# Bos taurus GLO1 – Lactoylglutathione lyase

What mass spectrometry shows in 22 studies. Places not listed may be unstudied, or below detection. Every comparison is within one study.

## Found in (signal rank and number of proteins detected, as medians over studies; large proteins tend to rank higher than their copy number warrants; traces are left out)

- skeletal muscle	rank 89 of 940 (1 study)
- vitreous humor	rank 100 of 1200 (1 study)
- longissimus thoracis muscle	rank 130 of 600 (1 study)
- submandibular gland	rank 320 of 3100 (1 study)
- kidney	rank 690 of 5200 (1 study)
- testis	rank 640 of 4400 (1 study)
- 4-6 cell embryo	rank 410 of 1600 (1 study)
- 8-12 cell embryo	rank 410 of 1600 (1 study)
- arcuate nucleus	rank 690 of 4300 (1 study)
- rumen epithelium	rank 620 of 3000 (1 study)
- cerebral cortex	rank 410 of 1200 (1 study)
- granulosa cells	rank 800 of 4100 (1 study)
- embryo	rank 540 of 1700 (1 study)
- corpus luteum	rank 550 of 1700 (1 study)
- oocytes	rank 400 of 840 (1 study)
- endometrial epithelial cells	rank 600 of 1700 (1 study)
- anterior pituitary	rank 920 of 3800 (1 study)
- MDBK cells (Bos taurus with Caprine alphaherpesvirus 1)	rank 900 of 3100 (1 study)
- MDBK cells	rank 1000 of 3100 (1 study)
- blastocyst	rank 1000 of 2200 (2 studies, 950 to 1000)
- myoblasts	rank 2000 of 4800 (1 study)

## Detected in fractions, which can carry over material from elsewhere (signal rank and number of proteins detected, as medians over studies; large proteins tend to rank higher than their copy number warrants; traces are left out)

- lens cortex, soluble fraction	rank 160 of 710 (1 study)
- rod outer segments, membranes	rank 370 of 2900 (1 study)

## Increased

- estrous cycle day 8-12 vs day 5-7 — corpus luteum of German Fleckvieh dairy cows — 2-fold (n=8)
- conventional differentiation medium vs undifferentiated myoblasts in myoblast medium — primary bovine myoblast lines derived from skeletal muscle and expanded in culture — 1.7-fold (n=2)

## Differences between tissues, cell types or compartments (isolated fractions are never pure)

- outer cortex region 2 vs inner cortex — insoluble fraction of lens cortex fiber cells from bovine lenses — 2.3-fold lower (n=4)
- ovarian cortex vs ovarian medulla — Bos taurus decellularized extracellular matrix — 1.9-fold higher (n=10)